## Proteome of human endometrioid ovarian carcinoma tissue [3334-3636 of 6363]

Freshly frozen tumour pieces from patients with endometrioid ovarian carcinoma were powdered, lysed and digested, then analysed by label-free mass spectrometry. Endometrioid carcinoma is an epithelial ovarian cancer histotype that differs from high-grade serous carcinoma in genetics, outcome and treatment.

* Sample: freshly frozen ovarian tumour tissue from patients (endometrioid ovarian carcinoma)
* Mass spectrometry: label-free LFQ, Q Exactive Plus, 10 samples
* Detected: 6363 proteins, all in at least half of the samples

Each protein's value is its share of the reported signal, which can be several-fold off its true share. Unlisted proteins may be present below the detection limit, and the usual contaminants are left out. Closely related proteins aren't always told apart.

| Rank | Gene name | Protein name | Amount (ppm) | Seen in |
| --- | --- | --- | --- | --- |
| 3334 | NCOA5 | Nuclear receptor coactivator 5 | 16 | 10/10 |
| 3335 | CRTAP | Cartilage-associated protein | 16 | 10/10 |
| 3336 | NIP7 | 60S ribosome subunit biogenesis protein NIP7 homolog | 16 | 10/10 |
| 3337 | COMMD4 | COMM domain-containing protein 4 | 16 | 10/10 |
| 3338 | DUOX1 | Dual oxidase 1 | 16 | 8/10 |
| 3339 | NFIC | Nuclear factor 1 C-type | 16 | 10/10 |
| 3340 | WDR44 | WD repeat-containing protein 44 | 15 | 10/10 |
| 3341 | SPECC1 | Cytospin-B | 15 | 10/10 |
| 3342 | ARAP1 | Arf-GAP with Rho-GAP domain, ANK repeat and PH domain-containing protein 1 | 15 | 10/10 |
| 3343 | CHI3L1 | Chitinase-3-like protein 1 | 15 | 8/10 |
| 3344 | DAB2 | Disabled homolog 2 | 15 | 10/10 |
| 3345 | PRSS8 | Prostasin | 15 | 10/10 |
| 3346 | CHCHD6 | MICOS complex subunit MIC25 | 15 | 10/10 |
| 3347 | SLC20A2 | Sodium-dependent phosphate transporter 2 | 15 | 10/10 |
| 3348 | HYPK | Huntingtin-interacting protein K | 15 | 10/10 |
| 3349 | FLYWCH2 | FLYWCH family member 2 | 15 | 10/10 |
| 3350 | KIAA2013 | Uncharacterized protein KIAA2013 | 15 | 10/10 |
| 3351 | LRRC1 | Leucine-rich repeat-containing protein 1 | 15 | 10/10 |
| 3352 | CLASP1 | CLIP-associating protein 1 | 15 | 10/10 |
| 3353 | RFC5 | Replication factor C subunit 5 | 15 | 10/10 |
| 3354 | PHF5A | PHD finger-like domain-containing protein 5A | 15 | 10/10 |
| 3355 | SHPK | Sedoheptulokinase | 15 | 10/10 |
| 3356 | NAGLU | Alpha-N-acetylglucosaminidase | 15 | 10/10 |
| 3357 | TRMT112 | Multifunctional methyltransferase subunit TRM112-like protein | 15 | 10/10 |
| 3358 | FMNL1 | Formin-like protein 1 | 15 | 10/10 |
| 3359 | GPX7 | Glutathione peroxidase 7 | 15 | 10/10 |
| 3360 | TMBIM6 | Bax inhibitor 1 | 15 | 10/10 |
| 3361 | FBP2 | Fructose-1,6-bisphosphatase isozyme 2 | 15 | 9/10 |
| 3362 | SMAD4 | Mothers against decapentaplegic homolog 4 | 15 | 10/10 |
| 3363 | DNAJC7 | DnaJ homolog subfamily C member 7 | 15 | 10/10 |
| 3364 | GCLM | Glutamate--cysteine ligase regulatory subunit | 15 | 10/10 |
| 3365 | IGKV2-24 | Immunoglobulin kappa variable 2-24 | 15 | 9/10 |
| 3366 | SRP19 | Signal recognition particle 19 kDa protein | 15 | 10/10 |
| 3367 | SMARCA2 | SWI/SNF-related matrix-associated actin-dependent regulator of chromatin subfamily A member 2 | 15 | 10/10 |
| 3368 | PTDSS1 | Phosphatidylserine synthase 1 | 15 | 10/10 |
| 3369 | ACP6 | Lysophosphatidic acid phosphatase type 6 | 15 | 10/10 |
| 3370 | L2HGDH | L-2-hydroxyglutarate dehydrogenase, mitochondrial | 15 | 10/10 |
| 3371 | PRKACB | cAMP-dependent protein kinase catalytic subunit beta | 15 | 10/10 |
| 3372 | TLE3 | Transducin-like enhancer protein 3 | 15 | 10/10 |
| 3373 | FIP1L1 | Pre-mRNA 3'-end-processing factor FIP1 | 15 | 10/10 |
| 3374 | HSPBP1 | Hsp70-binding protein 1 | 15 | 10/10 |
| 3375 | MRPL13 | Large ribosomal subunit protein uL13m | 15 | 10/10 |
| 3376 | UTP15 | U3 small nucleolar RNA-associated protein 15 homolog | 15 | 10/10 |
| 3377 | NUDCD2 | NudC domain-containing protein 2 | 15 | 10/10 |
| 3378 | ZZEF1 | Zinc finger ZZ-type and EF-hand domain-containing protein 1 | 15 | 10/10 |
| 3379 | DNAJC9 | DnaJ homolog subfamily C member 9 | 15 | 10/10 |
| 3380 | PIN4 | Peptidyl-prolyl cis-trans isomerase NIMA-interacting 4 | 15 | 10/10 |
| 3381 | MUC5AC | Mucin-5AC | 15 | 7/10 |
| 3382 | HMBS | Porphobilinogen deaminase | 15 | 10/10 |
| 3383 | CDC40 | Pre-mRNA-processing factor 17 | 15 | 10/10 |
| 3384 | KLK11 | Kallikrein-11 | 15 | 7/10 |
| 3385 | SCGB1D2 | Secretoglobin family 1D member 2 | 15 | 9/10 |
| 3386 | MFAP4 | Microfibril-associated glycoprotein 4 | 15 | 8/10 |
| 3387 | PLCB3 | 1-phosphatidylinositol 4,5-bisphosphate phosphodiesterase beta-3 | 15 | 10/10 |
| 3388 | RUSF1 | RUS family member 1 | 15 | 10/10 |
| 3389 | HTATIP2 | Protein HTATIP2 | 15 | 10/10 |
| 3390 | RING1 | E3 ubiquitin-protein ligase RING1 | 15 | 10/10 |
| 3391 | HTRA2 | Serine protease HTRA2, mitochondrial | 15 | 10/10 |
| 3392 | CPB2 | Carboxypeptidase B2 | 15 | 10/10 |
| 3393 | SEC14L2 | SEC14-like protein 2 | 15 | 10/10 |
| 3394 | RAB9A | Ras-related protein Rab-9A | 15 | 10/10 |
| 3395 | ACACA | Acetyl-CoA carboxylase 1 | 15 | 10/10 |
| 3396 | SYNPO | Synaptopodin | 15 | 10/10 |
| 3397 | APOL1 | Apolipoprotein L1 | 15 | 10/10 |
| 3398 | SEPTIN3 | Neuronal-specific septin-3 | 15 | 7/10 |
| 3399 | BCAP29 | B-cell receptor-associated protein 29 | 15 | 10/10 |
| 3400 | GOPC | Golgi-associated PDZ and coiled-coil motif-containing protein | 15 | 10/10 |
| 3401 | RNMT | mRNA cap guanine-N(7) methyltransferase | 15 | 10/10 |
| 3402 | CAVIN3 | Caveolae-associated protein 3 | 15 | 10/10 |
| 3403 | DOCK2 | Dedicator of cytokinesis protein 2 | 15 | 10/10 |
| 3404 | STK39 | STE20/SPS1-related proline-alanine-rich protein kinase | 15 | 10/10 |
| 3405 | CFL2 | Cofilin-2 | 15 | 10/10 |
| 3406 | CFD | Complement factor D | 15 | 10/10 |
| 3407 | CYP20A1 | Cytochrome P450 20A1 | 15 | 10/10 |
| 3408 | ASPSCR1 | Tether containing UBX domain for GLUT4 | 15 | 10/10 |
| 3409 | STEAP3 | Metalloreductase STEAP3 | 15 | 9/10 |
| 3410 | GOLGA4 | Golgin subfamily A member 4 | 15 | 10/10 |
| 3411 | CFDP1 | Craniofacial development protein 1 | 15 | 10/10 |
| 3412 | MED23 | Mediator of RNA polymerase II transcription subunit 23 | 15 | 10/10 |
| 3413 | VAMP5 | Vesicle-associated membrane protein 5 | 15 | 9/10 |
| 3414 | MYO1G | Unconventional myosin-Ig | 15 | 9/10 |
| 3415 | SRC | Proto-oncogene tyrosine-protein kinase Src | 14 | 10/10 |
| 3416 | ISLR | Immunoglobulin superfamily containing leucine-rich repeat protein | 14 | 9/10 |
| 3417 | TMEM126A | Transmembrane protein 126A | 14 | 10/10 |
| 3418 | PTGR3 | Prostaglandin reductase 3 | 14 | 10/10 |
| 3419 | MGLL | Monoglyceride lipase | 14 | 9/10 |
| 3420 | VPS50 | Syndetin | 14 | 9/10 |
| 3421 | IGSF8 | Immunoglobulin superfamily member 8 | 14 | 9/10 |
| 3422 | PRR14L | Protein PRR14L | 14 | 9/10 |
| 3423 | NFXL1 | NF-X1-type zinc finger protein NFXL1 | 14 | 8/10 |
| 3424 | UBQLN2 | Ubiquilin-2 | 14 | 10/10 |
| 3425 | TFCP2 | Alpha-globin transcription factor CP2 | 14 | 10/10 |
| 3426 | ATP6AP1 | V-type proton ATPase subunit S1 | 14 | 10/10 |
| 3427 | ME1 | NADP-dependent malic enzyme | 14 | 10/10 |
| 3428 | ENPP6 | Glycerophosphocholine cholinephosphodiesterase ENPP6 | 14 | 8/10 |
| 3429 | SERF2 | Small EDRK-rich factor 2 | 14 | 10/10 |
| 3430 | COL6A6 | Collagen alpha-6(VI) chain | 14 | 10/10 |
| 3431 | CGA | Glycoprotein hormones alpha chain | 14 | 8/10 |
| 3432 | MRPL9 | Large ribosomal subunit protein bL9m | 14 | 10/10 |
| 3433 | VPS41 | Vacuolar protein sorting-associated protein 41 homolog | 14 | 10/10 |
| 3434 | GEMIN5 | Gem-associated protein 5 | 14 | 10/10 |
| 3435 | DOCK1 | Dedicator of cytokinesis protein 1 | 14 | 10/10 |
| 3436 | AKR1D1 | Aldo-keto reductase family 1 member D1 | 14 | 10/10 |
| 3437 | STAM2 | Signal transducing adapter molecule 2 | 14 | 10/10 |
| 3438 | GTF3C5 | General transcription factor 3C polypeptide 5 | 14 | 10/10 |
| 3439 | IDI1 | Isopentenyl-diphosphate Delta-isomerase 1 | 14 | 10/10 |
| 3440 | TSPYL4 | Testis-specific Y-encoded-like protein 4 | 14 | 10/10 |
| 3441 | FHIP2A | FHF complex subunit HOOK interacting protein 2A | 14 | 10/10 |
| 3442 | AMPD3 | AMP deaminase 3 | 14 | 10/10 |
| 3443 | PRR15 | Proline-rich protein 15 | 14 | 10/10 |
| 3444 | FOLR2 | Folate receptor beta | 14 | 10/10 |
| 3445 | NDUFA2 | NADH dehydrogenase [ubiquinone] 1 alpha subcomplex subunit 2 | 14 | 10/10 |
| 3446 | NUP58 | Nucleoporin p58/p45 | 14 | 10/10 |
| 3447 | MRPS9 | Small ribosomal subunit protein uS9m | 14 | 10/10 |
| 3448 | VKORC1L1 | Vitamin K epoxide reductase complex subunit 1-like protein 1 | 14 | 10/10 |
| 3449 | CFHR2 | Complement factor H-related protein 2 | 14 | 10/10 |
| 3450 | MT-ND1 | NADH-ubiquinone oxidoreductase chain 1 | 14 | 10/10 |
| 3451 | MIOS | GATOR2 complex protein MIOS | 14 | 10/10 |
| 3452 | MFN2 | Mitofusin-2 | 14 | 10/10 |
| 3453 | FNDC3B | Fibronectin type III domain-containing protein 3B | 14 | 10/10 |
| 3454 | CCDC93 | Coiled-coil domain-containing protein 93 | 14 | 10/10 |
| 3455 | THOC5 | THO complex subunit 5 | 14 | 10/10 |
| 3456 | COPS7A | COP9 signalosome complex subunit 7a | 14 | 10/10 |
| 3457 | THNSL1 | Threonine synthase-like 1 | 14 | 9/10 |
| 3458 | PNMA2 | Paraneoplastic antigen Ma2 | 14 | 10/10 |
| 3459 | LSM1 | U6 snRNA-associated Sm-like protein LSm1 | 14 | 9/10 |
| 3460 | MAK16 | Protein MAK16 homolog | 14 | 10/10 |
| 3461 | AARS2 | Alanine--tRNA ligase, mitochondrial | 14 | 10/10 |
| 3462 | ADIRF | Adipogenesis regulatory factor | 14 | 9/10 |
| 3463 | PLSCR1 | Phospholipid scramblase 1 | 14 | 10/10 |
| 3464 | MAP2K3 | Dual specificity mitogen-activated protein kinase kinase 3 | 14 | 10/10 |
| 3465 | MRPL15 | Large ribosomal subunit protein uL15m | 14 | 10/10 |
| 3466 | PGGHG | Protein-glucosylgalactosylhydroxylysine glucosidase | 14 | 9/10 |
| 3467 | LARS2 | Leucine--tRNA ligase, mitochondrial | 14 | 10/10 |
| 3468 | FNBP1L | Formin-binding protein 1-like | 14 | 10/10 |
| 3469 | ANO6 | Anoctamin-6 | 14 | 10/10 |
| 3470 | DBR1 | Lariat debranching enzyme | 14 | 10/10 |
| 3471 | PLXDC2 | Plexin domain-containing protein 2 | 14 | 10/10 |
| 3472 | RRM1 | Ribonucleoside-diphosphate reductase large subunit | 14 | 10/10 |
| 3473 | PRPS1 | Ribose-phosphate pyrophosphokinase 1 | 14 | 10/10 |
| 3474 | VTI1B | Vesicle transport through interaction with t-SNAREs homolog 1B | 14 | 10/10 |
| 3475 | BAG1 | BAG family molecular chaperone regulator 1 | 14 | 10/10 |
| 3476 | MRPL43 | Large ribosomal subunit protein mL43 | 14 | 10/10 |
| 3477 | CPN2 | Carboxypeptidase N subunit 2 | 14 | 10/10 |
| 3478 | CRNKL1 | Crooked neck-like protein 1 | 14 | 10/10 |
| 3479 | IMPACT | Protein IMPACT | 14 | 10/10 |
| 3480 | TATDN1 | Deoxyribonuclease TATDN1 | 14 | 10/10 |
| 3481 | RDH13 | Retinol dehydrogenase 13 | 14 | 10/10 |
| 3482 | RAB34 | Ras-related protein Rab-34 | 14 | 10/10 |
| 3483 | QTRT1 | Queuine tRNA-ribosyltransferase catalytic subunit 1 | 14 | 9/10 |
| 3484 | PPIC | Peptidyl-prolyl cis-trans isomerase C | 14 | 10/10 |
| 3485 | GRWD1 | Glutamate-rich WD repeat-containing protein 1 | 14 | 10/10 |
| 3486 | POLR1A | DNA-directed RNA polymerase I subunit RPA1 | 14 | 9/10 |
| 3487 | MT-CO1 | Cytochrome c oxidase subunit 1 | 14 | 10/10 |
| 3488 | PALM2AKAP2 | PALM2-AKAP2 fusion protein | 14 | 10/10 |
| 3489 | MTHFD1L | Monofunctional C1-tetrahydrofolate synthase, mitochondrial | 14 | 10/10 |
| 3490 | CWC15 | Spliceosome-associated protein CWC15 homolog | 14 | 10/10 |
| 3491 | ERC1 | ELKS/Rab6-interacting/CAST family member 1 | 14 | 10/10 |
| 3492 | MPP7 | MAGUK p55 subfamily member 7 | 14 | 10/10 |
| 3493 | MRPS5 | Small ribosomal subunit protein uS5m | 14 | 10/10 |
| 3494 | PPP3R1 | Calcineurin subunit B type 1 | 14 | 10/10 |
| 3495 | POLDIP2 | Polymerase delta-interacting protein 2 | 14 | 10/10 |
| 3496 | SERPINB8 | Serpin B8 | 14 | 9/10 |
| 3497 | NLRX1 | NLR family member X1 | 14 | 10/10 |
| 3498 | INTS4 | Integrator complex subunit 4 | 14 | 10/10 |
| 3499 | LGALSL | Galectin-related protein | 14 | 9/10 |
| 3500 | MARCHF5 | E3 ubiquitin-protein ligase MARCHF5 | 14 | 10/10 |
| 3501 | SRPK1 | SRSF protein kinase 1 | 14 | 10/10 |
| 3502 | ITM2B | Integral membrane protein 2B | 14 | 10/10 |
| 3503 | DMD | Dystrophin | 14 | 10/10 |
| 3504 | RBM28 | RNA-binding protein 28 | 14 | 10/10 |
| 3505 | PRPSAP1 | Phosphoribosyl pyrophosphate synthase-associated protein 1 | 14 | 10/10 |
| 3506 | EMC7 | Endoplasmic reticulum membrane protein complex subunit 7 | 14 | 10/10 |
| 3507 | IGKV1D-39/IGKV1-39 | Immunoglobulin kappa variable 1D-39 | 14 | 10/10 |
| 3508 | MFAP1 | Microfibrillar-associated protein 1 | 13 | 10/10 |
| 3509 | THOC1 | THO complex subunit 1 | 13 | 10/10 |
| 3510 | DDX56 | Probable ATP-dependent RNA helicase DDX56 | 13 | 10/10 |
| 3511 | VPS37B | Vacuolar protein sorting-associated protein 37B | 13 | 10/10 |
| 3512 | FANCD2 | Fanconi anemia group D2 protein | 13 | 9/10 |
| 3513 | RPRD2 | Regulation of nuclear pre-mRNA domain-containing protein 2 | 13 | 10/10 |
| 3514 | GBP4 | Guanylate-binding protein 4 | 13 | 10/10 |
| 3515 | CLIP2 | CAP-Gly domain-containing linker protein 2 | 13 | 10/10 |
| 3516 | RRAGA/RRAGB | Ras-related GTP-binding protein A | 13 | 10/10 |
| 3517 | CCNY | Cyclin-Y | 13 | 10/10 |
| 3518 | WNK1 | Serine/threonine-protein kinase WNK1 | 13 | 10/10 |
| 3519 | CLPTM1L | Lipid scramblase CLPTM1L | 13 | 10/10 |
| 3520 | SGSH | N-sulphoglucosamine sulphohydrolase | 13 | 9/10 |
| 3521 | HOOK2 | Protein Hook homolog 2 | 13 | 10/10 |
| 3522 | GPC4 | Glypican-4 | 13 | 9/10 |
| 3523 | ARID1A | AT-rich interactive domain-containing protein 1A | 13 | 10/10 |
| 3524 | OLFM4 | Olfactomedin-4 | 13 | 8/10 |
| 3525 | ZFHX3 | Zinc finger homeobox protein 3 | 13 | 7/10 |
| 3526 | AP1G2 | AP-1 complex subunit gamma-like 2 | 13 | 10/10 |
| 3527 | CHTF18 | Chromosome transmission fidelity protein 18 homolog | 13 | 10/10 |
| 3528 | DRAP1 | Dr1-associated corepressor | 13 | 10/10 |
| 3529 | FAM107B | Protein FAM107B | 13 | 10/10 |
| 3530 | PEX14 | Peroxisomal membrane protein PEX14 | 13 | 10/10 |
| 3531 | POLR2C | DNA-directed RNA polymerase II subunit RPB3 | 13 | 10/10 |
| 3532 | SCFD2 | Sec1 family domain-containing protein 2 | 13 | 10/10 |
| 3533 | P4HA2 | Prolyl 4-hydroxylase subunit alpha-2 | 13 | 10/10 |
| 3534 | MRPL45 | Large ribosomal subunit protein mL45 | 13 | 10/10 |
| 3535 | NAA25 | N-alpha-acetyltransferase 25, NatB auxiliary subunit | 13 | 10/10 |
| 3536 | MOSPD2 | Motile sperm domain-containing protein 2 | 13 | 10/10 |
| 3537 | TMC4 | Voltage-gated chloride channel TMC4 | 13 | 10/10 |
| 3538 | HOOK1 | Protein Hook homolog 1 | 13 | 10/10 |
| 3539 | SUSD2 | Sushi domain-containing protein 2 | 13 | 7/10 |
| 3540 | EBP | 3-beta-hydroxysteroid-Delta(8),Delta(7)-isomerase | 13 | 10/10 |
| 3541 | AIDA | Axin interactor, dorsalization-associated protein | 13 | 10/10 |
| 3542 | IGBP1 | Immunoglobulin-binding protein 1 | 13 | 10/10 |
| 3543 | COA5 | Cytochrome c oxidase assembly factor 5 | 13 | 10/10 |
| 3544 | CDH11 | Cadherin-11 | 13 | 10/10 |
| 3545 | CDC27 | Cell division cycle protein 27 homolog | 13 | 10/10 |
| 3546 | TRRAP | Transformation/transcription domain-associated protein | 13 | 10/10 |
| 3547 | FXN | Frataxin, mitochondrial | 13 | 10/10 |
| 3548 | ASH2L | Set1/Ash2 histone methyltransferase complex subunit ASH2 | 13 | 10/10 |
| 3549 | MRTO4 | mRNA turnover protein 4 homolog | 13 | 10/10 |
| 3550 | DPP9 | Dipeptidyl peptidase 9 | 13 | 10/10 |
| 3551 | MAP3K20 | Mitogen-activated protein kinase kinase kinase 20 | 13 | 10/10 |
| 3552 | SOX17 | Transcription factor SOX-17 | 13 | 8/10 |
| 3553 | MON2 | Protein MON2 homolog | 13 | 10/10 |
| 3554 | ANPEP | Aminopeptidase N | 13 | 10/10 |
| 3555 | RARS2 | Probable arginine--tRNA ligase, mitochondrial | 13 | 10/10 |
| 3556 | UBE2O | (E3-independent) E2 ubiquitin-conjugating enzyme | 13 | 10/10 |
| 3557 | MT-ND4 | NADH-ubiquinone oxidoreductase chain 4 | 13 | 10/10 |
| 3558 | SIRT5 | NAD-dependent protein deacylase sirtuin-5, mitochondrial | 13 | 10/10 |
| 3559 | PPM1F | Protein phosphatase 1F | 13 | 10/10 |
| 3560 | C2CD5 | C2 domain-containing protein 5 | 13 | 10/10 |
| 3561 | PARN | Poly(A)-specific ribonuclease PARN | 13 | 10/10 |
| 3562 | NECTIN1 | Nectin-1 | 13 | 7/10 |
| 3563 | NUP43 | Nucleoporin Nup43 | 13 | 10/10 |
| 3564 | EMC2 | ER membrane protein complex subunit 2 | 13 | 10/10 |
| 3565 | KIF11 | Kinesin-like protein KIF11 | 13 | 9/10 |
| 3566 | NPL | N-acetylneuraminate lyase | 13 | 9/10 |
| 3567 | PLPP2 | Phospholipid phosphatase 2 | 13 | 9/10 |
| 3568 | AGMAT | Guanidino acid hydrolase, mitochondrial | 13 | 10/10 |
| 3569 | UBE2V1 | Ubiquitin-conjugating enzyme E2 variant 1 | 13 | 10/10 |
| 3570 | SLC33A1 | Acetyl-coenzyme A transporter 1 | 13 | 10/10 |
| 3571 | MRPL39 | Large ribosomal subunit protein mL39 | 13 | 10/10 |
| 3572 | FILIP1L | Filamin A-interacting protein 1-like | 13 | 10/10 |
| 3573 | MRPS18B | Small ribosomal subunit protein mS40 | 13 | 10/10 |
| 3574 | MAL2 | Protein MAL2 | 13 | 10/10 |
| 3575 | MYO9B | Unconventional myosin-IXb | 13 | 10/10 |
| 3576 | DERL1 | Derlin-1 | 13 | 10/10 |
| 3577 | MARCKSL1 | MARCKS-related protein | 13 | 10/10 |
| 3578 | DGKA | Diacylglycerol kinase alpha | 13 | 10/10 |
| 3579 | MRPL41 | Large ribosomal subunit protein mL41 | 13 | 10/10 |
| 3580 | WDFY3 | WD repeat and FYVE domain-containing protein 3 | 13 | 10/10 |
| 3581 | GATD1 | Glutamine amidotransferase-like class 1 domain-containing protein 1 | 13 | 10/10 |
| 3582 | RBPMS | RNA-binding protein with multiple splicing | 13 | 10/10 |
| 3583 | XPC | DNA repair protein complementing XP-C cells | 13 | 10/10 |
| 3584 | RRP9 | U3 small nucleolar RNA-interacting protein 2 | 13 | 10/10 |
| 3585 | IGLV8-61 | Immunoglobulin lambda variable 8-61 | 13 | 8/10 |
| 3586 | BPGM | Bisphosphoglycerate mutase | 13 | 9/10 |
| 3587 | AFF4 | AF4/FMR2 family member 4 | 13 | 9/10 |
| 3588 | UTP14A | U3 small nucleolar RNA-associated protein 14 homolog A | 13 | 10/10 |
| 3589 | EMC3 | ER membrane protein complex subunit 3 | 13 | 10/10 |
| 3590 | PACSIN3 | Protein kinase C and casein kinase substrate in neurons protein 3 | 13 | 10/10 |
| 3591 | CC2D1A | Coiled-coil and C2 domain-containing protein 1A | 13 | 10/10 |
| 3592 | UBE2H | Ubiquitin-conjugating enzyme E2 H | 13 | 10/10 |
| 3593 | ALG5 | Dolichyl-phosphate beta-glucosyltransferase | 13 | 10/10 |
| 3594 | COQ8A | Atypical kinase COQ8A, mitochondrial | 12 | 10/10 |
| 3595 | MRPL17 | Large ribosomal subunit protein bL17m | 12 | 10/10 |
| 3596 | CD2BP2 | CD2 antigen cytoplasmic tail-binding protein 2 | 12 | 10/10 |
| 3597 | PWP2 | Periodic tryptophan protein 2 homolog | 12 | 10/10 |
| 3598 | CIAO1 | Probable cytosolic iron-sulfur protein assembly protein CIAO1 | 12 | 9/10 |
| 3599 | CDCP1 | CUB domain-containing protein 1 | 12 | 10/10 |
| 3600 | ARHGAP35 | Rho GTPase-activating protein 35 | 12 | 10/10 |
| 3601 | SCAMP4 | Secretory carrier-associated membrane protein 4 | 12 | 10/10 |
| 3602 | RHPN2 | Rhophilin-2 | 12 | 10/10 |
| 3603 | FOCAD | Focadhesin | 12 | 10/10 |
| 3604 | XRCC1 | DNA repair protein XRCC1 | 12 | 10/10 |
| 3605 | TRMT6 | tRNA (adenine(58)-N(1))-methyltransferase non-catalytic subunit TRM6 | 12 | 10/10 |
| 3606 | COL5A3 | Collagen alpha-3(V) chain | 12 | 10/10 |
| 3607 | NUDT2 | Bis(5'-nucleosyl)-tetraphosphatase [asymmetrical] | 12 | 10/10 |
| 3608 | ATG5 | Autophagy protein 5 | 12 | 10/10 |
| 3609 | STAMBP | STAM-binding protein | 12 | 10/10 |
| 3610 | NUDT16 | U8 snoRNA-decapping enzyme | 12 | 10/10 |
| 3611 | CHP1 | Calcineurin B homologous protein 1 | 12 | 10/10 |
| 3612 | ALG11 | GDP-Man:Man(3)GlcNAc(2)-PP-Dol alpha-1,2-mannosyltransferase | 12 | 10/10 |
| 3613 | CCDC134 | Coiled-coil domain-containing protein 134 | 12 | 10/10 |
| 3614 | FAM120B | Constitutive coactivator of peroxisome proliferator-activated receptor gamma | 12 | 10/10 |
| 3615 | CYP27A1 | Sterol 26-hydroxylase, mitochondrial | 12 | 8/10 |
| 3616 | CCDC28A | Coiled-coil domain-containing protein 28A | 12 | 8/10 |
| 3617 | GSK3B | Glycogen synthase kinase-3 beta | 12 | 10/10 |
| 3618 | ARHGEF5 | Rho guanine nucleotide exchange factor 5 | 12 | 10/10 |
| 3619 | PIK3R4 | Phosphoinositide 3-kinase regulatory subunit 4 | 12 | 10/10 |
| 3620 | WLS | Protein wntless homolog | 12 | 10/10 |
| 3621 | ARFGAP1 | ADP-ribosylation factor GTPase-activating protein 1 | 12 | 10/10 |
| 3622 | HEXIM1 | Protein HEXIM1 | 12 | 10/10 |
| 3623 | CLCC1 | Chloride channel CLIC-like protein 1 | 12 | 10/10 |
| 3624 | OVCA2 | Esterase OVCA2 | 12 | 10/10 |
| 3625 | GPHN | Gephyrin | 12 | 10/10 |
| 3626 | CDK9 | Cyclin-dependent kinase 9 | 12 | 10/10 |
| 3627 | RAP2C | Ras-related protein Rap-2c | 12 | 10/10 |
| 3628 | PDGFRB | Platelet-derived growth factor receptor beta | 12 | 10/10 |
| 3629 | MPHOSPH10 | U3 small nucleolar ribonucleoprotein protein MPP10 | 12 | 10/10 |
| 3630 | FSTL1 | Follistatin-related protein 1 | 12 | 10/10 |
| 3631 | POP1 | Ribonucleases P/MRP protein subunit POP1 | 12 | 10/10 |
| 3632 | NDUFA3 | NADH dehydrogenase [ubiquinone] 1 alpha subcomplex subunit 3 | 12 | 10/10 |
| 3633 | ZMYND8 | MYND-type zinc finger-containing chromatin reader ZMYND8 | 12 | 10/10 |
| 3634 | TRADD | Tumor necrosis factor receptor type 1-associated DEATH domain protein | 12 | 10/10 |
| 3635 | PALD1 | Paladin | 12 | 10/10 |
| 3636 | STAB1 | Stabilin-1 | 12 | 10/10 |